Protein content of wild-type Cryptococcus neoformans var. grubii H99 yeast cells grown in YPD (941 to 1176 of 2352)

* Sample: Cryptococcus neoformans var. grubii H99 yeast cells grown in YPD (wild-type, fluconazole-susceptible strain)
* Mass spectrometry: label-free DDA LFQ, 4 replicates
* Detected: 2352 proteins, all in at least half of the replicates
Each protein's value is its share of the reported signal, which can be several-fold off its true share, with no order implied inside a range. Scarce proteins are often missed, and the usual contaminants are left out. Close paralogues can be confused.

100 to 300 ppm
* CNAG_00666 (Nucleoporin nsp1) [J9VM77]
* CNAG_02976 (Riboflavin kinase) [J9VJV5]
* CNAG_03301 (Mitochondrial import inner membrane translocase subunit TIM13) [J9VPY5]
* CNAG_08022 (CMGC/CDK/CDK5 protein kinase) [T2BQ21]
* GLC3 (1,4-alpha-glucan-branching enzyme) [J9VGQ7]

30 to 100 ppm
* ADI1 (1,2-dihydroxy-3-keto-5-methylthiopentene dioxygenase) [J9VM78]
* CNAG_00012 (GFO_IDH_MocA domain-containing protein) [J9VKC0]
* CNAG_00055 (BZIP domain-containing protein) [J9VDT0]
* CNAG_00099 (DNA helicase) [J9VFV9]
* CNAG_00111 (Splicing factor 3A subunit 1) [J9VDY5]
* CNAG_00140 (U1 small nuclear ribonucleoprotein 70kDa) [J9VDB3]
* CNAG_00148 (Protein transport protein sec16) [J9VKS6]
* CNAG_00260 (Transformer-2 protein) [J9VEH0]
* CNAG_00265 (Isopentenyl-diphosphate delta-isomerase) [J9VEH5]
* CNAG_00279 (Uncharacterized protein) [J9VDR8]
* CNAG_00280 (Complement component 1 Q subcomponent-binding protein, mitochondrial) [J9VEI4]
* CNAG_00316 (Inosine triphosphate pyrophosphatase) [J9VGJ7]
* CNAG_00329 (NADH dehydrogenase (Ubiquinone) 1 beta subcomplex 8) [J9VEL3]
* CNAG_00400 (Secondary thiamine-phosphate synthase enzyme) [J9VEQ6]
* CNAG_00471 (Mitochondrial protein) [J9VEV6]
* CNAG_00500 (Protein phosphatase) [J9VGY4]
* CNAG_00535 (Large subunit ribosomal protein L16) [J9VEC1]
* CNAG_00600 (Capsular associated protein) [J9VM07]
* CNAG_00641 (Transcription elongation factor SPT5) [J9VJH9]
* CNAG_00665 (DNA topoisomerase 2-associated protein PAT1) [J9VJK2]
* CNAG_00713 (V-type proton ATPase subunit H) [J9VFH4]
* CNAG_00734 (Dihydroorotase, homodimeric type) [J9VJS8]
* CNAG_00760 (Methylenetetrahydrofolate reductase) [J9VMK3]
* CNAG_00811 (Anthranilate phosphoribosyltransferase) [J9VF46]
* CNAG_00854 (C-8 sterol isomerase) [J9VMS8]
* CNAG_00982 (RRM domain-containing protein) [J9VTW3]
* CNAG_00994 (Protein mago nashi) [J9VLM2]
* CNAG_01025 (Uncharacterized protein) [J9VKW8]
* CNAG_01027 (Succinate-semialdehyde dehydrogenase (NADP )) [J9VTS1]
* CNAG_01055 (Phospholipid transporter, variant) [T2BNQ3]
* CNAG_01106 (V-type proton ATPase subunit a) [J9VTJ6]
* CNAG_01112 (Xenobiotic reductase) [J9VR03]
* CNAG_01126 (Guanine nucleotide exchange protein for ADP-robosylation factor) [J9VTH7]
* CNAG_01128 (Hydroxyacylglutathione hydrolase) [J9VL99]
* CNAG_01136 (Small ribosomal subunit protein mS23) [J9VQY3]
* CNAG_01147 (Actin-related protein 2/3 complex subunit 4) [J9VL82]
* CNAG_01187 (Ribosome production factor 2) [J9VNG8]
* CNAG_01190 (Vesicle transporter SEC22) [J9VL41]
* CNAG_01235 (DNA-directed RNA polymerase subunit beta) [T2BNY5]
* CNAG_01236 (rRNA-processing protein EBP2) [J9VT86]
* CNAG_01250 (tRNA ligase) [J9VNB1]
* CNAG_01261 (Myosin I binding protein) [J9VN96]
* CNAG_01291 (Nucleic acid-binding protein) [J9VN29]
* CNAG_01307 (Endoplasmic reticulum protein) [J9VSY5]
* CNAG_01373 (Septin ring protein) [J9VMT9]
* CNAG_01398 (ATP-dependent RNA helicase DOB1) [J9VQ53]
* CNAG_01432 (Ribosome assembly protein 4, variant) [T2BNM3]
* CNAG_01491 (ANK_REP_REGION domain-containing protein) [J9VTB4]
* CNAG_01496 (Serine/threonine-protein phosphatase) [J9VTC0]
* CNAG_01564 (Nucleolar protein 12) [J9VYN9]
* CNAG_01575 (ATP-binding cassette transporter) [J9W132]
* CNAG_01583 (Vacuolar-sorting protein SNF7) [J9VU41]
* CNAG_01594 (Glycine cleavage system P protein) [J9VU52]
* CNAG_01598 (Template-activating factor I) [J9VTM3]
* CNAG_01641 (DNA polymerase phi subunit) [J9VWQ7]
* CNAG_01666 (U6 snRNA-associated Sm-like protein LSm2) [J9W1B7]
* CNAG_01679 (Small subunit ribosomal protein S15) [J9VUH9]
* CNAG_01688 (ATP-dependent metalloprotease) [J9VTZ5]
* CNAG_01704 (Mechanosensitive ion channel protein) [J9VUJ9]
* CNAG_01722 (Vacuolar protein sorting-associated protein) [J9W1I4]
* CNAG_01735 (Uncharacterized protein) [J9VU31]
* CNAG_01743 (Uncharacterized protein) [J9W1J6]
* CNAG_01772 (Fe2OG dioxygenase domain-containing protein) [J9W1L5]
* CNAG_01777 (Glyoxylate reductase) [J9VZB1]
* CNAG_01807 (ATP-dependent helicase) [J9VUT0]
* CNAG_01837 (Vacuolar protein sorting-associated protein 35) [J9VUV4]
* CNAG_01845 (Protein kinase C) [J9W1R7]
* CNAG_01850 (Atypical/HisK protein kinase) [J9W1S0]
* CNAG_01874 (Glutathione S-transferase) [J9W1U2]
* CNAG_02004 (OTU domain-containing protein 6B) [J9W255]
* CNAG_02115 (Nonhistone protein 6) [J9VSW0]
* CNAG_02117 (NAD-binding Rossmann fold oxidoreductase) [J9VMJ0]
* CNAG_02175 (5-3 exoribonuclease 1) [J9VVA5]
* CNAG_02197 (Pinin_SDK_memA domain-containing protein) [J9VMZ8]
* CNAG_02213 (Epsin) [J9VMA6]
* CNAG_02309 (Peptidylprolyl isomerase) [J9VMQ2]
* CNAG_02337 (Uracil phosphoribosyltransferase) [J9VLZ5]
* CNAG_02354 (Large subunit ribosomal protein L2) [J9VUV2]
* CNAG_02382 (Ribosome biogenesis protein BRX1) [J9VS82]
* CNAG_02437 (rRNA biogenesis protein RRP5) [J9VLR6]
* CNAG_02445 (Phosphoacetylglucosamine mutase) [J9VS30]
* CNAG_02458 (GTPase activating protein) [J9VPP9]
* CNAG_02501 (Protein phosphatase inhibitor 2) [J9VPI0]
* CNAG_02502 (ATP-dependent RNA helicase DBP3) [J9VUD2]
* CNAG_02507 (Eukaryotic translation initiation factor 3 subunit H) [J9VUC7]
* CNAG_02519 (Mitochondrial fission 1 protein) [J9VRR2]
* CNAG_02655 (Isomerase YbhE) [J9VKT1]
* CNAG_02672 (60S ribosomal export protein NMD3) [J9VQP6]
* CNAG_02720 (Nuclear GTP-binding protein) [J9VN14]
* CNAG_02725 (20S proteasome subunit beta 2) [J9VN10]
* CNAG_02799 (Dihydroxyacetone kinase) [J9VIA1]
* CNAG_02816 (Nuclear pore protein) [J9VHL2]
* CNAG_02818 (Aminomethyltransferase) [T2BLV7]
* CNAG_02842 (MRP-L46 domain-containing protein) [J9VK85]
* CNAG_02855 (Dolichyl-diphosphooligosaccharide--protein glycosyltransferase subunit 2) [J9VK69]
* CNAG_02885 (Capsular associated protein) [J9VK40]
* CNAG_02903 (Alcohol dehydrogenase (NADP )) [J9VHW0]
* CNAG_02920 (Hydrolase) [J9VH88]
* CNAG_02923 (Large subunit ribosomal protein L14) [J9VMD7]
* CNAG_02961 (F-type H-transporting ATPase subunit J) [J9VJW7]
* CNAG_03098 (Mitochondrial import inner membrane translocase subunit TIM16) [J9VPA6]
* CNAG_03106 (PEBP-like protein) [J9VX93]
* CNAG_03159 (Cytoplasmic protein) [J9VXH9]
* CNAG_03186 (THO complex subunit 4) [J9VQA6]
* CNAG_03271 (Pre-mRNA-splicing factor PRP46) [J9VPV6]
* CNAG_03317 (AP-1 complex subunit mu-1) [J9VQK6]
* CNAG_03341 (DNA helicase) [J9VT26]
* CNAG_03373 (Nascent polypeptide-associated complex subunit alpha-like UBA domain-containing protein) [J9VQQ2]
* CNAG_03416 (Uncharacterized protein) [J9VY51]
* CNAG_03485 (Polyamine transporter 1) [J9VYA4]
* CNAG_03517 (NADH dehydrogenase) [J9VQI8]
* CNAG_03567 (AGC/NDR/NDR protein kinase) [J9VTP5]
* CNAG_03584 (Prp8 binding protein) [J9VYJ9]
* CNAG_03655 (PH domain-containing protein) [J9VN81]
* CNAG_03699 (Pre-mRNA-processing ATP-dependent RNA helicase PRP5) [J9VKR5]
* CNAG_03724 (Ribosomal RNA methyltransferase Nop2) [J9VNF3]
* CNAG_03726 (Tetratricopeptide repeat protein 39B) [J9VFT5]
* CNAG_03761 (mRNA 3-end-processing protein RNA14) [J9VFW9]
* CNAG_03767 (Structural maintenance of chromosomes protein) [J9VGJ9]
* CNAG_03779 (Large subunit ribosomal protein L4) [J9VIP3]
* CNAG_03816 (Proteasome subunit beta) [J9VG16]
* CNAG_03817 (Cell growth-regulating nucleolar protein) [J9VGP4]
* CNAG_03876 (Ras family protein) [T2BQR0]
* CNAG_03939 (5-aminolevulinate synthase) [J9VLJ5]
* CNAG_03957 (4-nitrophenylphosphatase) [J9VGF3]
* CNAG_03967 (F-actin capping protein) [J9VGG0]
* CNAG_03986 (Nam9 protein) [J9VJA4]
* CNAG_03987 (Elongation factor 1 alpha-like protein) [J9VGH7]
* CNAG_03993 (RP/EB family microtubule-associated protein) [J9VH56]
* CNAG_04010 (GTP cyclohydrolase I) [J9VP96]
* CNAG_04017 (Peptide-methionine (R)-S-oxide reductase) [J9VGK3]
* CNAG_04039 (Iron-sulfur cluster assembly protein) [J9VLS1]
* CNAG_04048 (53 kDa brg1-associated factor b) [J9VHA2]
* CNAG_04052 (DNA helicase) [J9VGN6]
* CNAG_04079 (HAT1-interacting factor 1) [J9VLV7]
* CNAG_04190 (DNA topoisomerase I) [J9VR61]
* CNAG_04195 (O-methyltransferase) [J9VR65]
* CNAG_04224 (Carboxy-terminal domain RNA polymerase II polypeptide A small phosphatase, variant) [T2BPF9]
* CNAG_04230 (Hydroxyethylthiazole kinase) [J9VR92]
* CNAG_04235 (L51_S25_CI-B8 domain-containing protein) [J9VR95]
* CNAG_04259 (H/ACA ribonucleoprotein complex subunit) [J9VWL8]
* CNAG_04260 (Translation initiation factor eIF-2B subunit gamma) [J9VZ34]
* CNAG_04292 (Large ribosomal subunit protein uL29m) [J9VRZ2]
* CNAG_04334 (Translational machinery component) [J9VZ97]
* CNAG_04348 (Chaperone) [J9VWT6]
* CNAG_04361 (Uncharacterized protein) [J9VRK4]
* CNAG_04370 (U3 small nucleolar RNA-associated protein 10) [J9VUK9]
* CNAG_04378 (NADH dehydrogenase (Ubiquinone) 1 alpha subcomplex 13) [J9VWW0]
* CNAG_04399 (Pyridoxal phosphate homeostasis protein) [J9VZF5]
* CNAG_04402 (Splicing factor U2AF 35 kDa subunit) [J9VS94]
* CNAG_04488 (Very-long-chain 3-oxoacyl-CoA reductase) [J9VRV4]
* CNAG_04505 (Guanine nucleotide-binding protein subunit alpha) [J9VX74]
* CNAG_04580 (RNA helicase) [J9W0Q4]
* CNAG_04612 (Uncharacterized protein) [J9VT22]
* CNAG_04625 (Cerevisin) [J9W0L4]
* CNAG_04694 (Periodic tryptophan protein 1) [J9VY31]
* CNAG_04709 (Large ribosomal subunit protein uL23m) [J9VY17]
* CNAG_04744 (Mannose-6-phosphate isomerase, class I) [J9W0C1]
* CNAG_04760 (Cytoplasmic protein) [J9VSP6]
* CNAG_04770 (Nucleolar essential protein 1) [J9VSN7]
* CNAG_04797 (Signal recognition particle subunit SRP19) [J9VXU7]
* CNAG_04823 (Peptidyl-prolyl cis-trans isomerase) [J9VSJ1]
* CNAG_04828 (Histone H3) [J9VSI7]
* CNAG_04934 (NmrA domain-containing protein) [J9VR54]
* CNAG_04948 (Tubulin beta chain) [J9VNN2]
* CNAG_05023 (Maltose O-acetyltransferase) [J9VIK7]
* CNAG_05050 (ADP-ribosylation factor GTPase-activating protein 1) [J9VRH3]
* CNAG_05215 (BSD domain-containing protein) [J9VS01]
* CNAG_05241 (U6 snRNA-associated Sm-like protein LSm7) [J9VM47]
* CNAG_05285 (DFDF domain-containing protein) [J9VPL3]
* CNAG_05309 (Uncharacterized protein) [J9VMB2]
* CNAG_05379 (Regucalcin) [J9VZC5]
* CNAG_05416 (Pre-mRNA-processing protein 45) [J9W1G2]
* CNAG_05464 (Programmed cell death protein 5) [J9W1N8]
* CNAG_05483 (Prefoldin beta subunit) [J9W3Z3]
* CNAG_05504 (GDSL Lipase/Acylhydrolase) [J9W1R8]
* CNAG_05509 (Imidazoleglycerol-phosphate dehydratase) [J9W404]
* CNAG_05573 (Cytochrome c oxidase assembly protein subunit 17) [J9W447]
* CNAG_05600 (Indigoidine synthase A family protein) [J9VXP0]
* CNAG_05615 (Syntaxin 1B/2/3) [J9W480]
* CNAG_05682 (DUF4149 domain-containing protein) [J9VWC4]
* CNAG_05690 (Histone deacetylase) [J9VP39]
* CNAG_05734 (Actin cytoskeleton-regulatory complex protein SLA1) [J9VNL0]
* CNAG_05809 (Ferrochelatase) [J9VPE8]
* CNAG_05848 (Splicing factor U2AF 65 kDa subunit) [J9VNW1]
* CNAG_05933 (SLY1 protein) [J9VP42]
* CNAG_05939 (Uncharacterized protein) [J9VPR5]
* CNAG_05997 (Uncharacterized protein) [J9W286]
* CNAG_06076 (Cytoplasmic protein) [J9W2F1]
* CNAG_06080 (Inositol/phosphatidylinositol phosphatase) [J9W028]
* CNAG_06122 (Glycerol-1-phosphatase) [J9VV46]
* CNAG_06138 (NADH dehydrogenase (Ubiquinone) Fe-S protein 6) [J9W075]
* CNAG_06180 (NADH dehydrogenase (Ubiquinone) Fe-S protein 4) [J9VVE1]
* CNAG_06199 (Nuclear DNA helicase II) [J9VYE0]
* CNAG_06206 (ATP-dependent RNA helicase DBP9) [J9VW23]
* CNAG_06244 (Uncharacterized protein) [J9VVJ4]
* CNAG_06301 (Non-specific serine/threonine protein kinase) [J9VVQ2]
* CNAG_06351 (Protein transport protein Sec61 subunit beta) [J9W0V0]
* CNAG_06352 (CAP-Gly domain-containing protein) [J9W340]
* CNAG_06420 (Solute carrier family 25 (Mitochondrial citrate transporter), member 1) [J9VWM5]
* CNAG_06446 (Mitochondrial splicing suppressor) [J9W3C1]
* CNAG_06465 (Transcription regulator) [J9VW44]
* CNAG_06578 (Uncharacterized protein) [J9VTB8]
* CNAG_06611 (DNA-directed RNA polymerase subunit beta) [J9VN76]
* CNAG_06621 (Biotin synthase) [J9VRA5]
* CNAG_06639 (E3 ubiquitin-protein ligase MARCH6) [J9VTL3]
* CNAG_06673 (Maintenance of telomere capping protein 1) [J9VNZ4]
* CNAG_06689 (Cytoplasmic protein) [J9VRG3]
* CNAG_06766 (U3 small nucleolar RNA-associated protein 14) [J9VKA3]
* CNAG_06799 (Uroporphyrinogen decarboxylase) [J9VHZ0]
* CNAG_06948 (Essential nuclear protein 1) [J9VT64]
* CNAG_06971 (MYO2) [J9VKA5]
* CNAG_07424 (DNA-directed RNA polymerase I, II, and III subunit RPABC4) [J9VSU4]
* CNAG_07488 (DUF1682-domain-containing protein) [J9VP65]
* CNAG_07510 (Farnesyl-diphosphate farnesyltransferase) [J9VH51]
* CNAG_07559 (Glucose-6-phosphate 1-epimerase) [J9VQU0]
* CNAG_07571 (MHD domain-containing protein) [J9VI21]
* CNAG_07637 (Large subunit ribosomal protein L3) [J9VV17]
* CNAG_07808 (Alanine-glyoxylate transaminase/serine-glyoxylate transaminase/serine-pyruvate transaminase) [J9VIR0]
* CNAG_07857 (WW domain-containing protein) [J9VSZ8]
* CNAG_07878 (Nucleolar complex protein 2) [J9VWU2]
* CNAG_07926 (Glycylpeptide N-tetradecanoyltransferase) [J9W0M7]
* CNAG_08025 (Cauli_VI domain-containing protein) [T2BNW0]
* ERB1 (Ribosome biogenesis protein ERB1) [J9VP66]
* ERG4 (Delta24(24(1))-sterol reductase) [Q6U7Q6]
* LSM4 (U6 snRNA-associated Sm-like protein LSm4) [J9VQ10]
* MDE1 (Methylthioribulose-1-phosphate dehydratase) [J9VZY2]
* MRI1 (Methylthioribose-1-phosphate isomerase) [J9VTX2]
* PBP1 (PAB1-binding protein 1) [J9VND4]
* TSF1 (Elongation factor Ts, mitochondrial) [J9VUV8]
* YPK1 (Serine/threonine-protein kinase YPK1) [J9W0G9]